Title: SARDH, Sarcosine dehydrogenase, Sus scrofa [A0A287B4Z6]

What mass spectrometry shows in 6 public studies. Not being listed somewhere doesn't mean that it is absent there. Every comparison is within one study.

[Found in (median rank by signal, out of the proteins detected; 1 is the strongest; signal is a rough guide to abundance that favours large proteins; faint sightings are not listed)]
* kidney	rank 110 of 3300 (1 study)
* liver	rank 520 of 3700 (2 studies, 140 to 900)
* glomerulus	rank 800 of 1400 (1 study)

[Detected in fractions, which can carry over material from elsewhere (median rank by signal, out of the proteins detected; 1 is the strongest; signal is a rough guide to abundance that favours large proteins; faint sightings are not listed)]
* liver, cytosol	rank 310 of 1300 (1 study)
* liver, microsomes	rank 370 of 1600 (1 study)